rp9 (Retinitis pigmentosa 9 protein homolog), Mus musculus

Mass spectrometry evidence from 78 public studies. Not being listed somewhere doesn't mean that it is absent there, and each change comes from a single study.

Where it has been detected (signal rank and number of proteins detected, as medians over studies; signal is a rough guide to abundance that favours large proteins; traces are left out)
  E0771 cells	rank 2500 of 6000 (1 study)
  ML-1 cells	rank 3000 of 7000 (1 study)
  naive CD4+ T cells	rank 2300 of 3800 (1 study)
  naive CD8+ T cells	rank 2500 of 4300 (1 study)
  round spermatids	rank 3000 of 6100 (2 studies, 2400 to 3600)
  bone marrow inflammatory monocytes	rank 3200 of 6700 (1 study)
  T cells	rank 3100 of 6100 (3 studies, 2500 to 3900)
  blood progenitor cells	rank 3700 of 8300 (1 study)
  spleen B cells	rank 3200 of 5900 (2 studies, 2900 to 3500)
  pancreatic epithelial cells	rank 3300 of 5400 (1 study)
  B cells	rank 3500 of 6000 (3 studies, 1600 to 4900)
  CD8+ T cells	rank 3700 of 6800 (9 studies, middle half 3100 to 4200)
  thymus	rank 4000 of 7900 (2 studies)
  BMA3.1A7 cells	rank 3400 of 5500 (1 study)
  CD4+ T cells	rank 3900 of 7100 (5 studies, 3100 to 4600)
  hematopoietic progenitor cells	rank 3800 of 6600 (1 study)
  B16-F10 cells	rank 4000 of 7400 (1 study)
  posterior presomitic mesoderm	rank 4000 of 7400 (1 study)
  immortalized bone marrow-derived macrophages	rank 3300 of 4900 (1 study)
  Ba/F3 cells	rank 3600 of 5300 (2 studies, 3400 to 3700)
  AML cells	rank 3700 of 5600 (1 study)
  anterior presomitic mesoderm	rank 4300 of 7500 (1 study)
  somites	rank 4300 of 7500 (1 study)
  testis	rank 4500 of 8500 (2 studies, 3500 to 5600)
  ovary	rank 4400 of 7900 (1 study)
  hepatoma cells	rank 4700 of 8600 (1 study)
  lymph node T cells	rank 4300 of 7000 (1 study)
  Th2 cells	rank 4300 of 7200 (2 studies, 4200 to 4400)
  hepatocytes	rank 4500 of 7700 (2 studies, 3800 to 5200)
  spleen	rank 4800 of 8200 (6 studies, 3400 to 5500)
  pluripotent stem cells	rank 4400 of 7000 (1 study)
  blood myeloid cells	rank 4100 of 6000 (1 study)
  microglia	rank 4600 of 7200 (2 studies, 4300 to 4900)
  retina	rank 4800 of 7700 (1 study)
  spermatocytes	rank 4700 of 7000 (1 study)
  pancreatic cancer cells	rank 4700 of 7100 (1 study)
  embryonic stem cells	rank 5000 of 7700 (2 studies, 4700 to 5200)
  IMG microglial cells	rank 5300 of 8100 (1 study)
  spinal cord macrophages	rank 5500 of 8400 (1 study)
  embryonic fibroblasts	rank 5400 of 7700 (1 study)

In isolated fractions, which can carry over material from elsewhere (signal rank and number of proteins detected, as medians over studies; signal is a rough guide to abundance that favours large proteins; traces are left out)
  embryonic stem cells, nucleus	rank 1800 of 6700 (1 study)

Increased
  Ant2 knockout vs wild type, in CD8 T cells from spleen of mice: quantified only in Ant2 knockout (n=5)
  Lonp1 siRNA knockdown (48 h) vs non-targeting siRNA, in immortalized mouse embryonic fibroblasts: 1.7x (n=3)
  Clpp knockout plus Lonp1 knockdown vs control, in immortalized mouse embryonic fibroblasts: 1.6x (n=3)
  wild-type Citrobacter rodentium infection vs uninfected, in intestinal epithelial cells isolated from the colon of mice: 1.5x (n=2)
  osmotic stress (sucrose 450 mosm/L, 24 h) vs control medium, both mock transfected, in mouse embryonic fibroblast (MEF) cells: 2.3x (n=5)
  early pachytene vs zygotene spermatocytes, in sorted male germ cells from mouse testis: 2.9x (n=3)

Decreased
  LPS and IL-4 (24 h) vs naive, in CD19+ B cells sorted from lymph nodes of adult C57BL/6 mice: 1.6x (n=3)
  TLR9 ligand added vs none, in Rock1 knockout B cells stimulated with anti-IgM and anti-CD40, in splenic CD23+ B cells from mice, purified and stimulated in vitro: 1.3x (n=4)
  anti-IgM (40 h) vs naive, in B cells purified from lymph nodes of adult C57BL/6 mice: 2x (n=3)
  anti-IgM + anti-CD40 (40 h) vs naive, in B cells purified from lymph nodes of adult C57BL/6 mice: 1.9x (n=3)
  anti-IgM + anti-CD40 + IL-4 (40 h) vs naive, in B cells purified from lymph nodes of adult C57BL/6 mice: 1.7x (n=3)
  Compound 27 Elovl1 inhibitor (7 days) vs vehicle, in membrane fraction of bone marrow cells from INR leukemic mice co-cultured with bone marrow endothelial cells: 2.9x (n=3)
  4 weeks vs 1 week of age, in brain of C57BL/6J mice: 1.5x (n=9)
  24 h starvation vs untreated, in cultured Kras-driven mouse cancer cells (PMXS vector control line): 1.3x (n=3)
  CD3/CD28 stimulation for 48 h vs not stimulated, Foxk1 knockout, in CD8+ T cells from wild-type mice: 1.6x (n=4)
  48 h vs 0 h, in mouse embryonic stem cell-derived gastruloids: quantified only in 0 h (n=3)
  96 h vs 0 h, in mouse embryonic stem cell-derived gastruloids: quantified only in 0 h (n=3)
  liver-specific Lonp1 knockout vs wild type, in liver of mice: 2.8x (n=3)
  IgE, IL-4 and IL-33 vs untreated, in cultured primary mouse mast cells: 1.8x (n=4)
  cold (5 °C) vs thermoneutral (30 °C), 3 weeks, in subcutaneous white adipose tissue of male C57BL/6J mice: quantified only in sWAT thermoneutral (n=5)

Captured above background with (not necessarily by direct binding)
  BirA*-Roquin-1 pull-down vs BirA* alone, in streptavidin pull-downs of BirA*-fusion proximity labeling in mouse embryonic fibroblasts (MEFs): 2.7x (n=4)
  APEX2-CCNF biotinylation with biotin-phenol vs without biotin-phenol, in streptavidin pull-downs from mouse N2a cells stably expressing myc-APEX2-CCNF: 3.1x (n=3)

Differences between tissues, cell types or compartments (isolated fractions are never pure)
  kidney vs liver, ZT4, in Mus musculus nuclear extract: 1.6x lower (n=3)
  lung vs liver, ZT7, in Mus musculus nuclear extract: 2.5x lower (n=3)
  nucleus vs cytosol, in mouse neural stem cells: 1.5x higher (n=4)